== Protein abundance in wild-type mouse embryonic fibroblasts [1-228 of 4106] ==

Wild-type mouse embryonic fibroblasts (MEFs) grown in standard serum-containing medium were lysed and their whole-cell proteome measured by label-free mass spectrometry. They served as the reference line in a study of how loss of the lysosomal cysteine proteases cathepsin L or cathepsin B affects cell metabolism and proliferation.

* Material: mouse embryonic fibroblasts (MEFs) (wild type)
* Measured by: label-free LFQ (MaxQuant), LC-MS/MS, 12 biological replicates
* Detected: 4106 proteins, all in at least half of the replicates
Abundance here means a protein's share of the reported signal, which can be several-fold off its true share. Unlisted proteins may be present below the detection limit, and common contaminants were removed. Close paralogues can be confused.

Vim (Vimentin) [P20152]: 2.7%; Actg1 (Actin, cytoplasmic 2) [P63260]: 2.4%; Ahnak (AHNAK nucleoprotein) [E9Q616]: 2%; Myh9 (Myosin-9) [Q8VDD5]: 1.8%; Flna (Filamin-A) [Q8BTM8]: 1.6%; Lmna (Prelamin-A/C) [P48678]: 1%; Tubb5 (Tubulin beta-5 chain) [P99024]: 0.94%; Eef1a1 (Elongation factor 1-alpha 1) [P10126]: 0.92%; Tuba1b (Tubulin alpha-1B chain) [P05213]: 0.79%; H4c1 (Histone H4) [P62806]: 0.79%; Hspa8 (Heat shock cognate 71 kDa protein) [P63017]: 0.71%; Plec (Plectin) [Q9QXS1]: 0.69%; Pkm (Pyruvate kinase PKM) [P52480]: 0.69%; Hsp90ab1 (Heat shock protein HSP 90-beta) [P11499]: 0.69%; Eef2 (Elongation factor 2) [P58252]: 0.67%; Actc1/Acta1 (Actin, alpha cardiac muscle 1) [P68033]: 0.65%; Actn1 (F-actin cross-linking protein) [A1BN54]: 0.63%; Hspa5 (Endoplasmic reticulum chaperone BiP) [P20029]: 0.61%; Lgals1 (Galectin-1) [P16045]: 0.6%; Eno1 (Alpha-enolase) [P17182]: 0.59%; Pdia3 (Protein disulfide-isomerase A3) [P27773]: 0.59%; Ppia (Peptidyl-prolyl cis-trans isomerase A) [P17742]: 0.56%; Vcl (Vinculin) [Q64727]: 0.56%; Gapdh (Glyceraldehyde-3-phosphate dehydrogenase) [P16858]: 0.54%; Serpinh1 (Serpin H1) [P19324]: 0.54%; Hsp90b1 (Endoplasmin) [P08113]: 0.5%.
P4hb (Protein disulfide-isomerase) [P09103]: 0.49%; H2aj/H2ac25/H2ac12/… (Histone H2A.J) [Q8R1M2]: 0.48%; Anxa5 (Annexin A5) [P48036]: 0.46%; Cald1 (Caldesmon 1) [E9QA16]: 0.46%; Atp5f1b (ATP synthase F(1) complex catalytic subunit beta, mitochondrial) [P56480]: 0.45%; Tln1 (Talin-1) [P26039]: 0.45%; Tpm1 (Tropomyosin 1, alpha) [E9Q450]: 0.44%; Gsn (Gelsolin) [P13020]: 0.43%; Tagln (Transgelin) [P37804]: 0.42%; Anxa1 (Annexin A1) [P10107]: 0.41%; H2bc4/H2bc9/H2bc18/… (Histone H2B type 1-C/E/G) [Q6ZWY9]: 0.41%; Vcp (Transitional endoplasmic reticulum ATPase) [Q01853]: 0.41%; Cfl1 (Cofilin-1) [P18760]: 0.4%; Msn (Moesin) [P26041]: 0.39%; H3c2 (Histone H3.2) [P84228]: 0.39%; Anxa2 (Annexin A2) [P07356]: 0.39%; Myh10 (Myosin-10) [Q61879]: 0.39%; Prdx1 (Peroxiredoxin-1) [P35700]: 0.38%; Flnb (Filamin-B) [Q80X90]: 0.37%; Atp5f1a (ATP synthase F(1) complex subunit alpha, mitochondrial) [Q03265]: 0.37%; Ywhaz (14-3-3 protein zeta/delta) [P63101]: 0.37%; Hspd1 (60 kDa heat shock protein, mitochondrial) [P63038]: 0.35%; Pgk1 (Phosphoglycerate kinase 1) [P09411]: 0.34%; Col1a1 (Collagen alpha-1(I) chain) [P11087]: 0.34%; Tagln2 (Transgelin-2) [Q9WVA4]: 0.33%; Calr (Calreticulin) [P14211]: 0.33%.
Hnrnpa2b1 (Heterogeneous nuclear ribonucleoproteins A2/B1) [O88569]: 0.32%; Gm6793 (Heterogeneous nuclear ribonucleoprotein A3) [B2RXM2]: 0.32%; Gm20390 (Nucleoside diphosphate kinase) [E9PZF0]: 0.31%; Cltc (Clathrin heavy chain 1) [Q68FD5]: 0.31%; Actn4 (Alpha-actinin-4) [P57780]: 0.31%; Fn1 (Fibronectin) [A0A087WR50]: 0.29%; Mdh2 (Malate dehydrogenase, mitochondrial) [P08249]: 0.29%; Pfn1 (Profilin-1) [P62962]: 0.28%; Dync1h1 (Cytoplasmic dynein 1 heavy chain 1) [Q9JHU4]: 0.26%; Hspa9 (Stress-70 protein, mitochondrial) [P38647]: 0.26%; Hnrnpk (Heterogeneous nuclear ribonucleoprotein K) [B2M1R6]: 0.26%; Sptan1 (Spectrin alpha chain, non-erythrocytic 1) [A3KGU5]: 0.26%; Myl6 (Myosin light polypeptide 6) [Q60605]: 0.26%; H1-2 (Histone H1.2) [P15864]: 0.25%; Aldoa (Fructose-bisphosphate aldolase A) [P05064]: 0.25%; Slc25a4 (ADP/ATP translocase 1) [P48962]: 0.24%; Eif4a1 (Eukaryotic initiation factor 4A-I) [P60843]: 0.24%; Hsp90aa1 (Heat shock protein HSP 90-alpha) [P07901]: 0.23%; Tpm4 (Tropomyosin alpha-4 chain) [Q6IRU2]: 0.23%; Calu (Calumenin) [Q6XLQ8]: 0.22%; Ckap4 (Cytoskeleton-associated protein 4) [Q8BMK4]: 0.22%; Ywhae (14-3-3 protein epsilon) [P62259]: 0.22%; Anxa3 (Annexin A3) [O35639]: 0.22%; Dstn (Destrin) [Q9R0P5]: 0.22%; Hmgb1 (High mobility group protein B1) [P63158]: 0.21%; Tpi1 (Triosephosphate isomerase) [P17751]: 0.21%.
Hnrnpu (Heterogeneous nuclear ribonucleoprotein U) [Q8VEK3]: 0.21%; Uba1 (Ubiquitin-like modifier-activating enzyme 1) [Q02053]: 0.21%; Ldha (L-lactate dehydrogenase A chain) [P06151]: 0.2%; Iqgap1 (Ras GTPase-activating-like protein IQGAP1) [Q9JKF1]: 0.2%; Rpl4 (Large ribosomal subunit protein uL4) [Q9D8E6]: 0.19%; Pgam1 (Phosphoglycerate mutase 1) [Q9DBJ1]: 0.19%; Ran (GTP-binding nuclear protein Ran) [P62827]: 0.19%; Pcna (Proliferating cell nuclear antigen) [P17918]: 0.19%; Wdr1 (WD repeat-containing protein 1) [O88342]: 0.19%; Cap1 (Adenylyl cyclase-associated protein 1) [P40124]: 0.19%; Hnrnpm (Heterogeneous nuclear ribonucleoprotein M) [Q9D0E1]: 0.19%; Gdi2 (Rab GDP dissociation inhibitor beta) [Q61598]: 0.19%; Rpsa (Small ribosomal subunit protein uS2) [P14206]: 0.18%; Sptbn1 (Spectrin beta chain, non-erythrocytic 1) [Q62261]: 0.18%; Hnrnpa1 (Heterogeneous nuclear ribonucleoprotein A1) [P49312]: 0.18%; Rack1 (Small ribosomal subunit protein RACK1) [P68040]: 0.18%; Tkt (Transketolase) [P40142]: 0.18%; Flnc (Filamin-C) [Q8VHX6]: 0.18%; Cyb5r3 (NADH-cytochrome b5 reductase 3) [Q9DCN2]: 0.18%; Rnh1 (Ribonuclease inhibitor) [Q91VI7]: 0.18%; Fasn (Fatty acid synthase) [P19096]: 0.18%; Anxa6 (Annexin A6) [P14824]: 0.18%; Npm1 (Nucleophosmin) [Q61937]: 0.17%; Pebp1 (Phosphatidylethanolamine-binding protein 1) [P70296]: 0.17%; Myl12a (Myosin, light chain 12A, regulatory, non-sarcomeric) [Q6ZWQ9]: 0.16%; Txn (Thioredoxin) [P10639]: 0.16%.
Ncl (Nucleolin) [P09405]: 0.16%; Rps8 (Small ribosomal subunit protein eS8) [P62242]: 0.16%; Cnn2 (Calponin-2) [Q08093]: 0.16%; Myof (Myoferlin) [Q69ZN7]: 0.16%; Rps3a (Small ribosomal subunit protein eS1) [P97351]: 0.16%; Arhgdia (Rho GDP-dissociation inhibitor 1) [Q99PT1]: 0.15%; Ywhab (14-3-3 protein beta/alpha) [Q9CQV8]: 0.15%; Phgdh (D-3-phosphoglycerate dehydrogenase) [Q61753]: 0.15%; Stip1 (Stress-induced-phosphoprotein 1) [Q60864]: 0.15%; Tubb4b (Tubulin beta-4B chain) [P68372]: 0.15%; Uap1l1 (UDP-N-acetylhexosamine pyrophosphorylase-like protein 1) [Q3TW96]: 0.14%; Ahnak2 [F7DBB3]: 0.14%; Eef1g (Elongation factor 1-gamma) [Q9D8N0]: 0.14%; Rps4x (Small ribosomal subunit protein eS4) [P62702]: 0.14%; Septin11 (Septin-11) [Q8C1B7]: 0.14%; Cct2 (T-complex protein 1 subunit beta) [P80314]: 0.14%; Dpysl2 (Dihydropyrimidinase-related protein 2) [O08553]: 0.13%; Ddx3x/D1Pas1 (ATP-dependent RNA helicase DDX3X) [Q62167]: 0.13%; Glud1 (Glutamate dehydrogenase 1, mitochondrial) [P26443]: 0.13%; Prdx4 (Peroxiredoxin-4) [O08807]: 0.13%; Got2 (Aspartate aminotransferase, mitochondrial) [P05202]: 0.13%; Aco2 (Aconitate hydratase, mitochondrial) [Q99KI0]: 0.13%; Ganab (Neutral alpha-glucosidase AB) [Q8BHN3]: 0.13%; Calm1 (Calmodulin) [P62204]: 0.13%; Rps3 (Small ribosomal subunit protein uS3) [P62908]: 0.13%; Ppib (Peptidyl-prolyl cis-trans isomerase B) [P24369]: 0.13%.
Eef1d (Elongation factor 1-delta) [Q80T06]: 0.13%; Hspa4 (Heat shock 70 kDa protein 4) [Q61316]: 0.13%; Vdac1 (Non-selective voltage-gated ion channel VDAC1) [Q60932]: 0.13%; Rps27a/Ubb/Ubc (Ubiquitin-ribosomal protein eS31 fusion protein) [P62983]: 0.13%; Fhl1 (Four and a half LIM domains protein 1) [P97447]: 0.13%; Col3a1 (Collagen alpha-1(III) chain) [P08121]: 0.13%; Aars1 (Alanine--tRNA ligase, cytoplasmic) [Q8BGQ7]: 0.13%; Ddx5 (Probable ATP-dependent RNA helicase DDX5) [Q61656]: 0.13%; Cct8 (T-complex protein 1 subunit theta) [P42932]: 0.13%; Col12a1 (Collagen alpha-1(XII) chain) [Q60847]: 0.12%; Dpysl3 (Dihydropyrimidinase-like 3) [E9PWE8]: 0.12%; Hnrnph1 (Heterogeneous nuclear ribonucleoprotein H) [O35737]: 0.12%; Cct3 (T-complex protein 1 subunit gamma) [P80318]: 0.12%; Prdx5 (Peroxiredoxin-5, mitochondrial) [P99029]: 0.12%; Rpl3 (Large ribosomal subunit protein uL3) [P27659]: 0.12%; Fscn1 (Fascin) [Q61553]: 0.12%; Rps12 (Small ribosomal subunit protein eS12) [P63323]: 0.12%; Hnrnpl (Heterogeneous nuclear ribonucleoprotein L) [Q8R081]: 0.12%; Ctsd (Cathepsin D) [P18242]: 0.12%; Nono (Non-POU domain-containing octamer-binding protein) [Q99K48]: 0.12%; Slc25a3 (Solute carrier family 25 member 3) [Q8VEM8]: 0.11%; Septin2 (Septin-2) [P42208]: 0.11%; Col1a2 (Collagen alpha-2(I) chain) [Q01149]: 0.11%; Sfpq (Splicing factor, proline- and glutamine-rich) [Q8VIJ6]: 0.11%; Cct5 (T-complex protein 1 subunit epsilon) [P80316]: 0.11%; Oxct1 (Succinyl-CoA:3-ketoacid coenzyme A transferase 1, mitochondrial) [Q9D0K2]: 0.11%.
Txndc5 (Thioredoxin domain-containing protein 5) [Q91W90]: 0.11%; Rpl5 (Large ribosomal subunit protein uL18) [P47962]: 0.11%; Lrp1 (Prolow-density lipoprotein receptor-related protein 1) [Q91ZX7]: 0.11%; Serpinb6 (Serpin B6) [Q60854]: 0.11%; Lamp2 (Lysosome-associated membrane glycoprotein 2) [P17047]: 0.11%; Pabpc1 (Polyadenylate-binding protein 1) [P29341]: 0.11%; Eprs1 (Bifunctional glutamate/proline--tRNA ligase) [Q8CGC7]: 0.11%; Eif5a (Eukaryotic translation initiation factor 5A-1) [P63242]: 0.11%; Sod1 (Superoxide dismutase [Cu-Zn]) [P08228]: 0.11%; Tcp1 (T-complex protein 1 subunit alpha) [P11983]: 0.11%; Pcbp1 (Poly(rC)-binding protein 1) [P60335]: 0.11%; Rbm3 (RNA-binding protein 3) [O89086]: 0.11%; Rpl6 (Large ribosomal subunit protein eL6) [P47911]: 0.11%; Rplp2 (Large ribosomal subunit protein P2) [P99027]: 0.11%; Rpl7 (Large ribosomal subunit protein uL30) [P14148]: 0.11%; Pdlim1 (PDZ and LIM domain protein 1) [O70400]: 0.11%; Prdx2 (Peroxiredoxin-2) [Q61171]: 0.1%; Hspe1 (10 kDa heat shock protein, mitochondrial) [Q64433]: 0.1%; Map4 (Microtubule-associated protein 4) [P27546]: 0.1%; S100a6 (Protein S100-A6) [P14069]: 0.1%; Vdac2 (Non-selective voltage-gated ion channel VDAC2) [Q60930]: 0.1%; Pdia4 (Protein disulfide-isomerase A4) [P08003]: 0.1%; Rpl10/Rpl10l (Large ribosomal subunit protein uL16) [Q6ZWV3]: 0.1%; Pdia6 (Protein disulfide-isomerase A6) [Q922R8]: 0.1%; Rpl7a (Large ribosomal subunit protein eL8) [P12970]: 0.1%; Ywhah (14-3-3 protein eta) [P68510]: 0.1%.
Hnrnpd (Heterogeneous nuclear ribonucleoprotein D0) [Q60668]: 0.1%; Ptbp1 (Polypyrimidine tract-binding protein 1) [P17225]: 0.1%; Pls3 (Plastin-3) [Q99K51]: 0.1%; Pcbp2 (Poly(rC)-binding protein 2) [Q61990]: 0.1%; Rps2 (Small ribosomal subunit protein uS5) [P25444]: 0.1%; Idh2 (Isocitrate dehydrogenase [NADP], mitochondrial) [P54071]: 0.099%; Gstp1/Gstp2 (Glutathione S-transferase P 1) [P19157]: 0.099%; Lgals3 (Galectin-3) [P16110]: 0.099%; Rplp0 (Large ribosomal subunit protein uL10) [P14869]: 0.098%; Lamp1 (Lysosome-associated membrane glycoprotein 1) [P11438]: 0.098%; Shmt2 (Serine hydroxymethyltransferase, mitochondrial) [Q9CZN7]: 0.098%; Actbl2 (Beta-actin-like protein 2) [Q8BFZ3]: 0.097%, found in 9 of 12; Ugdh (UDP-glucose 6-dehydrogenase) [O70475]: 0.097%; Vat1 (Synaptic vesicle membrane protein VAT-1 homolog) [Q62465]: 0.097%; Rrbp1 (Ribosome-binding protein 1) [Q99PL5]: 0.097%; Cand1 (Cullin-associated NEDD8-dissociated protein 1) [Q6ZQ38]: 0.096%; Fabp5 (Fatty acid-binding protein 5) [Q05816]: 0.096%; Cstb (Cystatin-B) [Q62426]: 0.095%; Pa2g4 (Proliferation-associated protein 2G4) [P50580]: 0.095%; Rps18 (Small ribosomal subunit protein uS13) [P62270]: 0.095%; Ctsb (Cathepsin B) [P10605]: 0.094%; Septin7 (Septin-7) [O55131]: 0.094%; Ppp2r1a (Serine/threonine-protein phosphatase 2A 65 kDa regulatory subunit A alpha isoform) [Q76MZ3]: 0.094%; Ywhaq (14-3-3 protein theta) [P68254]: 0.093%; Gnb2 (Guanine nucleotide-binding protein G(I)/G(S)/G(T) subunit beta-2) [P62880]: 0.093%; Tpt1 (Translationally-controlled tumor protein) [P63028]: 0.093%.
Cs (Citrate synthase, mitochondrial) [Q9CZU6]: 0.093%; Cct6a (T-complex protein 1 subunit zeta) [P80317]: 0.093%; Rpl8 (Large ribosomal subunit protein uL2) [P62918]: 0.092%; Nedd4 (E3 ubiquitin-protein ligase NEDD4) [P46935]: 0.092%; Kpnb1 (Importin subunit beta-1) [P70168]: 0.091%; Atp1a1 (Sodium/potassium-transporting ATPase subunit alpha-1) [Q8VDN2]: 0.091%; Anxa4 (Annexin A4) [P97429]: 0.091%; Capzb (F-actin-capping protein subunit beta) [A2AMW0]: 0.09%; Clic1 (Chloride intracellular channel protein 1) [Q9Z1Q5]: 0.089%; Tpm3 (Tropomyosin 3, gamma) [E9Q5J9]: 0.088%; Rpl13 (Large ribosomal subunit protein eL13) [P47963]: 0.088%; Ywhag (14-3-3 protein gamma) [P61982]: 0.087%; Cavin1 (Caveolae-associated protein 1) [O54724]: 0.087%; Rps14 (Small ribosomal subunit protein uS11) [P62264]: 0.087%; Tubb6 (Tubulin beta-6 chain) [Q922F4]: 0.087%; Dhx9 (ATP-dependent RNA helicase A) [O70133]: 0.087%; Canx (Calnexin) [P35564]: 0.086%; Cttn (Src substrate cortactin) [Q60598]: 0.085%; Etfa (Electron transfer flavoprotein subunit alpha, mitochondrial) [Q99LC5]: 0.085%; Rps7 (Small ribosomal subunit protein eS7) [P62082]: 0.084%.

The most abundant proteins are cytoskeletal and adhesion components such as vimentin, cytoplasmic actin, AHNAK, non-muscle myosin-9, filamin-A and plectin, as expected for a mesenchymal cell. Collagen I and its ER chaperone serpin H1 sit among the top proteins, consistent with a matrix-secreting fibroblast. The alpha-actin entry likely reflects peptides shared with other actin isoforms and need not indicate muscle tissue.